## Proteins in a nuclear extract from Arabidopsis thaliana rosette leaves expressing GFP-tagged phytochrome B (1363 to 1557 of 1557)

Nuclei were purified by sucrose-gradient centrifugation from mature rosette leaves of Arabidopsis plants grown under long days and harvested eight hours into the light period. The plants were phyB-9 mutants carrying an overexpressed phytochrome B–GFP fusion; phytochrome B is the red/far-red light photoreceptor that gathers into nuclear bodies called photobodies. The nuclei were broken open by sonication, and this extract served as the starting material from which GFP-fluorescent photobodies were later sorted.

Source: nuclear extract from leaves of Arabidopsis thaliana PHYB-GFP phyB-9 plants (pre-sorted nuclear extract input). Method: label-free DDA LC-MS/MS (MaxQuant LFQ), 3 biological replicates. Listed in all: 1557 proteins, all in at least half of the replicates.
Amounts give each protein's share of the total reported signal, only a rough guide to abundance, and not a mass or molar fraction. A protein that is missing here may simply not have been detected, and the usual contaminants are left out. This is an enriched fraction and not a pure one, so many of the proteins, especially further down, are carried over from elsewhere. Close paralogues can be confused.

Nucleosome assembly protein 1;1 (NAP1;1): 31 ppm, detected in 2 of 3, known location: nucleus and cytoplasm; 7-dehydrocholesterol reductase (DWF5): 31 ppm, detected in 2 of 3, known location: endoplasmic reticulum; Obg-like ATPase 1 (YchF1): 31 ppm, detected in 2 of 3, known location: cytoplasm and cytosol; At1g10590/F20B24_1 (At1g10590): 31 ppm, detected in 2 of 3; Alpha-L RNA-binding motif/Ribosomal protein S4 family protein (At5g15750): 31 ppm, detected in 2 of 3; Nodulin-related protein 1 (NRP1): 31 ppm; ATPase 3, plasma membrane-type (AHA3): 31 ppm, detected in 2 of 3, known location: cell membrane; Sucrose synthase 6 (SUS6): 31 ppm, detected in 2 of 3, known location: secreted and cell wall; Starch synthase 2, chloroplastic/amyloplastic (SS2): 31 ppm, known location: plastid and chloroplast; Chaperone protein ClpB3, chloroplastic (CLPB3): 30 ppm, detected in 2 of 3, known location: plastid and chloroplast; Nucleolar complex-associated protein 3 (NOC3): 30 ppm, known location: nucleus and nucleolus; T1N6.14 protein (At1g01730): 30 ppm; PLAT domain-containing protein 1 (PLAT1/PLAT2): 30 ppm, known location: endoplasmic reticulum and plastid; Proteasome subunit beta type-1 (PBF1): 30 ppm, detected in 2 of 3, known location: cytoplasm and nucleus; Probable methyltransferase PMT3 (At4g14360/At3g23300): 30 ppm, detected in 2 of 3, known location: Golgi; DNA-directed RNA polymerase 14 kDa subunit (AtRPAC14) (RPC14): 30 ppm, detected in 2 of 3; Lysine histidine transporter 1 (LHT1): 30 ppm, detected in 2 of 3, known location: cell membrane.
Protein FAR-RED ELONGATED HYPOCOTYL 3 (FHY3): 30 ppm, known location: nucleus; 2-oxoglutarate and iron-dependent oxygenase domain-containing protein ICU11 (ICU11): 30 ppm, known location: nucleus and nucleoplasm; Protein PLASTID MOVEMENT IMPAIRED 1 (PMI1): 29 ppm, known location: cytoplasm; Embryo sac development arrest 7 (EDA7): 29 ppm, detected in 2 of 3; Calmodulin-binding protein 60 C (CBP60C): 29 ppm, detected in 2 of 3, known location: nucleus; DEAD-box ATP-dependent RNA helicase 53, mitochondrial (RH53): 29 ppm, detected in 2 of 3, known location: mitochondrion; Divinyl chlorophyllide a 8-vinyl-reductase, chloroplastic (DVR): 29 ppm, known location: plastid and chloroplast; Large ribosomal subunit protein eL43y (RPL37AC/RPL37AB): 29 ppm, detected in 2 of 3; OVARIAN TUMOR DOMAIN-containing deubiquitinating enzyme 3 (OTU3): 29 ppm, detected in 2 of 3; Glycine-rich RNA-binding protein RZ1A (RZ1A): 29 ppm, detected in 2 of 3, known location: nucleus and cytoplasm; Protein EDS1 (EDS1): 28 ppm, detected in 2 of 3, known location: nucleus and cytoplasm; ATP sulfurylase 2 (APS2): 28 ppm, detected in 2 of 3, known location: plastid and chloroplast; Probable inactive ATP-dependent zinc metalloprotease FTSHI 4, chloroplastic (FTSHI4): 28 ppm, detected in 2 of 3, known location: plastid and chloroplast; Outer envelope pore protein 21B, chloroplastic (OEP21B): 28 ppm, known location: plastid and etioplast membrane; Protein-synthesizing GTPase (EIF2): 28 ppm, detected in 2 of 3; Cyclin-dependent kinase A-1 (CDKA-1): 28 ppm, detected in 2 of 3, known location: cytoplasm and nucleus; Nucleotide-diphospho-sugar transferases superfamily protein (At2g39630): 28 ppm.
Glyoxylate/hydroxypyruvate reductase A HPR2 (HPR2): 28 ppm, detected in 2 of 3, known location: cytoplasm; Sterile alpha motif (SAM) domain-containing protein (At1g70180): 28 ppm, detected in 2 of 3; Phosphoglucomutase, chloroplastic (PGMP): 28 ppm, detected in 2 of 3, known location: plastid and chloroplast; Sucrose synthase 1 (SUS1): 27 ppm, detected in 2 of 3; DNA-directed RNA polymerase III subunit 2 (NRPC2): 27 ppm, detected in 2 of 3, known location: nucleus; RGS1-HXK1-interacting protein 1 (RHIP1): 27 ppm; Protein HEAT INTOLERANT 4 (HIT4): 27 ppm, detected in 2 of 3, known location: nucleus and nucleolus; Mediator of RNA polymerase II transcription subunit 23 (MED23): 27 ppm, known location: nucleus; Aquaporin PIP2-2 (PIP2-2): 27 ppm, known location: cell membrane; Adenylate kinase 5, chloroplastic (At5g35170): 27 ppm, known location: plastid and chloroplast; Protein DCL homolog, chloroplastic (DCL): 27 ppm, detected in 2 of 3, known location: plastid and chloroplast; FG-GAP repeat-containing protein (At3g51050): 27 ppm; Protein decapping 5 (DCP5): 27 ppm, detected in 2 of 3, known location: cytoplasm and p-body; Large ribosomal subunit protein eL18y (RPL18B): 27 ppm, detected in 2 of 3, known location: cytoplasm; Mitochondrial uncoupling protein 1 (PUMP1): 27 ppm, detected in 2 of 3, known location: mitochondrion; Peptide deformylase 1B, chloroplastic/mitochondrial (PDF1B): 26 ppm, detected in 2 of 3, known location: plastid and chloroplast; Small ribosomal subunit protein eS19z (RPS19A): 26 ppm, detected in 2 of 3.
T-complex protein 1 subunit beta (CCT2): 26 ppm, detected in 2 of 3, known location: cytoplasm; Homeodomain-like superfamily protein (MNJ7.25): 26 ppm, detected in 2 of 3; Probable inactive ATP-dependent zinc metalloprotease FTSHI 1, chloroplastic (FTSHI1): 26 ppm, detected in 2 of 3, known location: plastid and chloroplast; Mediator of RNA polymerase II transcription subunit 18 (MED18): 26 ppm, detected in 2 of 3, known location: nucleus; protein SLOW GREEN 1, chloroplastic (SG1): 26 ppm, known location: plastid and chloroplast; NADH dehydrogenase [ubiquinone] iron-sulfur protein 1, mitochondrial (EMB1467): 26 ppm, detected in 2 of 3, known location: mitochondrion; Glucan endo-1,3-beta-D-glucosidase (T22E16.90): 26 ppm, detected in 2 of 3; DEAD-box ATP-dependent RNA helicase 38 (RH38): 26 ppm, detected in 2 of 3, known location: cytoplasm and nucleus; 31 kDa ribonucleoprotein, chloroplastic (CP31A): 26 ppm, detected in 2 of 3, known location: plastid and chloroplast; Developmentally-regulated G-protein 3 (DRG3): 25 ppm, detected in 2 of 3; Plant UBX domain-containing protein 10 (PUX10): 25 ppm, detected in 2 of 3; Alba DNA/RNA-binding protein (At1g29250): 25 ppm, detected in 2 of 3; 3-oxo-5-alpha-steroid 4-dehydrogenase (DUF1295) (At1g73650): 25 ppm, detected in 2 of 3; Nucleophosmin (At4g29520): 25 ppm, detected in 2 of 3; Serine/arginine-rich splicing factor SC35 (SC35): 25 ppm, known location: nucleus; Polyadenylate-binding protein 4 (PAB4): 25 ppm, detected in 2 of 3, known location: cytoplasm and nucleus; At5g54100 (SLP2): 25 ppm, detected in 2 of 3.
Probable ATP synthase 24 kDa subunit, mitochondrial (At2g21870): 24 ppm, detected in 2 of 3, known location: mitochondrion; Ankyrin repeat domain-containing protein 2A (AKR2A): 24 ppm, detected in 2 of 3, known location: cytoplasm and nucleus; Zinc-finger homeodomain protein 9 (ZHD9): 24 ppm, detected in 2 of 3, known location: nucleus; Ammonium transporter 1 member 1 (AMT1-1): 24 ppm, detected in 2 of 3, known location: cell membrane; Alpha/beta-Hydrolases superfamily protein (MBB18.5): 24 ppm, detected in 2 of 3; Monogalactosyldiacylglycerol synthase 1, chloroplastic (MGD1): 24 ppm, known location: plastid and chloroplast; Zinc finger CCCH domain-containing protein 19 (NERD): 24 ppm, detected in 2 of 3, known location: nucleus; At2g39670/F17A14.4 (At2g39670): 24 ppm, detected in 2 of 3; Dolichyl-diphosphooligosaccharide--protein glycosyltransferase subunit 1B (OST1B): 24 ppm, detected in 2 of 3, known location: endoplasmic reticulum; Uridine monophosphate kinase (T22K18.15): 24 ppm, detected in 2 of 3; Expressed protein (At2g42770): 24 ppm, detected in 2 of 3; Reticulon-like protein B8 (RTNLB8): 24 ppm, detected in 2 of 3, known location: endoplasmic reticulum; Zinc finger CCCH domain-containing protein 42 (At3g47120): 24 ppm, detected in 2 of 3; Small ribosomal subunit protein eS27w (RPS27D): 23 ppm, detected in 2 of 3; N(6)-adenosine-methyltransferase MT-A70-like (MTA): 23 ppm, detected in 2 of 3, known location: nucleus; At2g05250/F5G3.15 (At2g05230): 23 ppm, detected in 2 of 3; Glutathione S-transferase T1 (GSTT1/GSTT3): 23 ppm, detected in 2 of 3, known location: nucleus and peroxisome.
Probable pectinesterase/pectinesterase inhibitor 25 (PME25): 23 ppm, detected in 2 of 3, known location: secreted and cell wall; Proline-, glutamic acid/leucine-rich protein (At1g30240): 23 ppm, detected in 2 of 3; Protein TIC 40, chloroplastic (TIC40): 23 ppm, detected in 2 of 3, known location: plastid and chloroplast; Cytochrome P450 84A1 (CYP84A1): 23 ppm, detected in 2 of 3, known location: membrane; DEAD-box ATP-dependent RNA helicase 26 (RH26/RH31): 23 ppm, detected in 2 of 3; Splicing factor Cactin (CTN): 23 ppm, detected in 2 of 3, known location: nucleus; Phosphoenolpyruvate/phosphate translocator 1, chloroplastic (PPT1): 23 ppm, detected in 2 of 3, known location: plastid and chloroplast; AT-rich interactive domain-containing protein 5 (ARID5): 23 ppm, detected in 2 of 3, known location: nucleus; Ethanolamine-phosphate cytidylyltransferase (PECT1): 23 ppm, detected in 2 of 3, known location: mitochondrion; Peptidyl-prolyl cis-trans isomerase (At1g26550): 23 ppm, detected in 2 of 3; Replication factor C subunit 3 (RFC3): 22 ppm, detected in 2 of 3, known location: nucleus; Protein CURVATURE THYLAKOID 1A, chloroplastic (CURT1A): 22 ppm, known location: plastid and chloroplast; Protein Ycf2 (ycf2-A): 22 ppm, detected in 2 of 3, known location: plastid and chloroplast; AP-5 complex subunit mu (AP5M): 22 ppm, detected in 2 of 3, known location: cytoplasmic vesicle membrane; Ubiquitin carboxyl-terminal hydrolase 2 (UCH2): 22 ppm, detected in 2 of 3, known location: nucleus and cytoplasm; ABC transporter B family member 28 (ABCB28): 22 ppm, detected in 2 of 3, known location: membrane; Pentatricopeptide repeat-containing protein MRL1, chloroplastic (MRL1): 22 ppm, known location: plastid and chloroplast.
Probable inactive ATP-dependent zinc metalloprotease FTSHI 5, chloroplastic (FTSHI5): 22 ppm, known location: plastid and chloroplast; Calreticulin-3 (CRT3): 22 ppm, detected in 2 of 3, known location: endoplasmic reticulum; Beta-adaptin-like protein C (BETAC-AD): 22 ppm, detected in 2 of 3, known location: Golgi and cytoplasmic vesicle; DNA polymerase II subunit B4 (NF-YB11): 22 ppm, known location: nucleus; BEL1-like homeodomain protein 1 (BLH1): 21 ppm, detected in 2 of 3, known location: nucleus; AT5g20600/F7C8_190 (At5g20600): 21 ppm, detected in 2 of 3; GTP-binding protein BRASSINAZOLE INSENSITIVE PALE GREEN 2, chloroplastic (BPG2): 21 ppm, detected in 2 of 3, known location: plastid and chloroplast; 26S proteasome non-ATPase regulatory subunit 13 homolog A (RPN9A): 21 ppm; Syntaxin-122 (SYP122): 21 ppm, detected in 2 of 3, known location: membrane; Ribonuclease III domain-containing protein RNC1, chloroplastic (RNC1): 21 ppm, detected in 2 of 3, known location: plastid and chloroplast; Small ribosomal subunit protein uS17x (RPS11C): 21 ppm, detected in 2 of 3, known location: cytoplasm; Translocon-associated protein beta (TRAPB) family protein (MUA22.2): 21 ppm, detected in 2 of 3; Probable xyloglucan endotransglucosylase/hydrolase protein 32 (XTH32): 21 ppm, detected in 2 of 3, known location: secreted and cell wall; AP-1 complex subunit mu-2 (AP1M2): 20 ppm, detected in 2 of 3, known location: Golgi and early endosome membrane; Anthranilate phosphoribosyltransferase, chloroplastic (PAT1): 20 ppm, detected in 2 of 3, known location: plastid and chloroplast; Probable 2-oxoacid dependent dioxygenase (GSL-OH): 20 ppm, detected in 2 of 3; Fasciclin-like arabinogalactan protein 16 (FLA16): 20 ppm, detected in 2 of 3, known location: secreted.
Probable RNA 3'-terminal phosphate cyclase-like protein (At5g22100): 20 ppm, detected in 2 of 3, known location: nucleus and nucleolus; Calnexin homolog 1 (CNX1): 20 ppm, detected in 2 of 3, known location: endoplasmic reticulum; Cyclin-dependent kinase E-1 (CDKE-1): 20 ppm, detected in 2 of 3, known location: nucleus; 20 kDa chaperonin, chloroplastic (CPN20): 20 ppm, detected in 2 of 3, known location: plastid and chloroplast; Transcription termination factor MTERF8, chloroplastic (MTERF8): 20 ppm, detected in 2 of 3, known location: plastid and chloroplast; Peroxidase 34 (PER34): 20 ppm, detected in 2 of 3, known location: secreted and vacuole; T-complex protein 1 subunit alpha (CCT1): 20 ppm, detected in 2 of 3, known location: cytoplasm; Protein tesmin/TSO1-like CXC 5 (TCX5): 20 ppm, detected in 2 of 3, known location: nucleus; Jacalin-related lectin 35 (JAL35): 19 ppm, detected in 2 of 3; Germin-like protein subfamily 1 member 7 (At3g05950): 19 ppm, detected in 2 of 3, known location: secreted and extracellular space; KRR1 small subunit processome component (At5g08420): 19 ppm, detected in 2 of 3; Probable methyltransferase PMT20 (At1g31850/ERD3): 19 ppm, detected in 2 of 3, known location: Golgi; Asparagine synthetase [glutamine-hydrolyzing] 2 (ASN2/ASN3): 19 ppm, detected in 2 of 3; DNA-binding protein (At1g75560): 19 ppm, detected in 2 of 3; Probable methyltransferase PMT2 (At1g26850): 19 ppm, detected in 2 of 3, known location: Golgi; Protein VASCULAR ASSOCIATED DEATH 1, chloroplastic (VAD1): 19 ppm, detected in 2 of 3, known location: membrane and plastid; WD repeat-containing protein LWD2 (LWD2): 19 ppm, detected in 2 of 3.
Serine/threonine-protein phosphatase 7 long form homolog (MAIL3): 19 ppm, detected in 2 of 3, known location: nucleus; DNA-binding bromodomain-containing protein (At5g55040): 19 ppm, detected in 2 of 3; At2g44200/F6E13.34 (At2g44200): 18 ppm, detected in 2 of 3; Retinoblastoma-related protein 1 (RBR1): 18 ppm, detected in 2 of 3, known location: nucleus; Protein HOTHEAD (HTH): 18 ppm, detected in 2 of 3; Serine/threonine protein phosphatase 2A 55 kDa regulatory subunit B' delta isoform (B'DELTA): 18 ppm, detected in 2 of 3, known location: cytoplasm; N-terminal acetyltransferase A complex catalytic subunit NAA10 (NAA10): 18 ppm, detected in 2 of 3; At4g24330 (At4g24330): 18 ppm, detected in 2 of 3; Protein RRC1 (RRC1/At5g10800): 17 ppm, detected in 2 of 3, known location: nucleus; Protein NUCLEOLAR COMPLEX ASSOCIATED 4 (NOC4): 17 ppm, detected in 2 of 3, known location: nucleus and nucleolus; Proline-rich spliceosome-associated (PSP) family protein / zinc knuckle (CCHC-type) family protein (MBB18.15): 17 ppm, detected in 2 of 3; Xyloglucan endotransglucosylase/hydrolase protein 24 (XTH24/XTH19/XTH18/…): 17 ppm, detected in 2 of 3, known location: secreted and cell wall; Sister chromatid cohesion protein PDS5 homolog E (PDS5E): 17 ppm, detected in 2 of 3, known location: nucleus; At4g01700 (At4g01700): 17 ppm, detected in 2 of 3; SH3 domain-containing protein 3 (SH3P3): 17 ppm, detected in 2 of 3, known location: cytoplasmic vesicle and clathrin-coated vesicle; Probable alpha-mannosidase At5g13980 (At5g13980): 16 ppm, detected in 2 of 3; Serine/threonine-protein kinase BSK8 (BSK8/BSK7/BSK5/…): 16 ppm, detected in 2 of 3, known location: cell membrane.
Protein CHLOROPLAST J-LIKE DOMAIN 1, chloroplastic (CJD1): 16 ppm, detected in 2 of 3, known location: plastid and chloroplast; RNI-like superfamily protein (emb2004): 16 ppm, detected in 2 of 3; Putative DEAD-box ATP-dependent RNA helicase 29 (RH29): 16 ppm, detected in 2 of 3; Serine/arginine-rich SC35-like splicing factor SCL30 (SCL30): 16 ppm, detected in 2 of 3, known location: nucleus; Protein LURP-one-related 15 (At5g01750): 16 ppm, detected in 2 of 3; NADH dehydrogenase [ubiquinone] iron-sulfur protein 2 (NAD7): 16 ppm, detected in 2 of 3, known location: mitochondrion; AP-1 complex subunit gamma-1 (GAMMA-ADR): 16 ppm, detected in 2 of 3, known location: Golgi and cytoplasmic vesicle; Protein VACUOLELESS1 (VCL1): 15 ppm, detected in 2 of 3, known location: vacuole and prevacuolar compartment membrane; Vesicle-associated protein 4-2 (PVA42): 15 ppm, detected in 2 of 3; Succinate--CoA ligase [ADP-forming] subunit beta, mitochondrial (At2g20420): 15 ppm, detected in 2 of 3, known location: mitochondrion; Pyruvate, phosphate dikinase regulatory protein 1, chloroplastic (RP1): 15 ppm, detected in 2 of 3, known location: plastid and chloroplast; Transferases/nucleotidyltransferase (At5g19485): 15 ppm, detected in 2 of 3; Beta-D-xylosidase 1 (BXL1): 14 ppm, detected in 2 of 3, known location: secreted and extracellular space; NADH dehydrogenase [ubiquinone] iron-sulfur protein 3 (NAD9): 14 ppm, detected in 2 of 3, known location: mitochondrion; 29 kDa ribonucleoprotein, chloroplastic (CP29A): 14 ppm, detected in 2 of 3, known location: plastid and chloroplast; ARM repeat superfamily protein (At3g02710): 14 ppm, detected in 2 of 3; Auxin-induced in root cultures protein 12 (AIR12): 14 ppm, detected in 2 of 3, known location: cell membrane.
Phosphoribosylformylglycinamidine synthase (At2g43235): 14 ppm, detected in 2 of 3; Alpha carbonic anhydrase 1, chloroplastic (ACA1): 14 ppm, detected in 2 of 3, known location: plastid and chloroplast; Alpha/beta-Hydrolases superfamily protein (At3g23600): 14 ppm, detected in 2 of 3; ATP sulfurylase 4, chloroplastic (APS4): 14 ppm, detected in 2 of 3, known location: plastid and chloroplast; Cytochrome P450 89A2 (CYP89A2): 14 ppm, detected in 2 of 3, known location: membrane; Vesicle-associated protein 1-1 (PVA11): 13 ppm, detected in 2 of 3, known location: endoplasmic reticulum and protein storage vacuole membrane; Hyperosmolality-gated Ca2+ permeable channel 1.1 (OSCA1/OSCA1.5/OSCA1.2/…): 13 ppm, detected in 2 of 3, known location: cell membrane; Phosphoglucan, water dikinase, chloroplastic (GWD3): 13 ppm, detected in 2 of 3, known location: plastid and chloroplast; Endochitinase At2g43590 (At2g43590): 13 ppm, detected in 2 of 3; Auxin transport protein BIG (BIG): 13 ppm, detected in 2 of 3, known location: membrane; Inner membrane protein ALBINO3, chloroplastic (ALB3): 13 ppm, detected in 2 of 3, known location: plastid and chloroplast; Calcium-transporting ATPase 4, endoplasmic reticulum-type (ECA4/ECA1): 13 ppm, detected in 2 of 3, known location: membrane; AT-hook motif nuclear-localized protein 11 (AHL11): 13 ppm, detected in 2 of 3, known location: nucleus; Protein KINASE OF THE OUTER CHLOROPLAST MEMBRANE 1 (KOC1): 12 ppm, detected in 2 of 3, known location: plastid and chloroplast; Nuclear transport factor 2B (NTF2B): 12 ppm, detected in 2 of 3, known location: cytoplasm and nucleus; Heavy metal-associated isoprenylated plant protein 26 (HIPP26): 12 ppm, detected in 2 of 3, known location: nucleus and cell membrane; Eukaryotic translation initiation factor 2 subunit alpha homolog (At2g40290): 12 ppm, detected in 2 of 3.
Aconitate hydratase 2, mitochondrial (ACO2): 12 ppm, detected in 2 of 3, known location: mitochondrion; 6-phosphofructo-2-kinase/fructose-2,6-bisphosphatase (FKFBP): 11 ppm, detected in 2 of 3, known location: membrane and cytoplasm; Probable plastid-lipid-associated protein 5, chloroplastic (PAP5/PAP4): 11 ppm, detected in 2 of 3, known location: plastid and chloroplast; C-terminal binding protein AN (AN): 10 ppm, detected in 2 of 3, known location: cytoplasm and Golgi; Myosin-6 (XI-2/XI-B/XI-H): 10 ppm, detected in 2 of 3, known location: cytoplasm; Rho termination factor (At4g18740): 9.9 ppm, detected in 2 of 3; MICOS complex subunit MIC60, mitochondrial (MIC60): 8.8 ppm, detected in 2 of 3, known location: mitochondrion; Lactoylglutathione lyase GLX1 (GLX1): 7.9 ppm, detected in 2 of 3.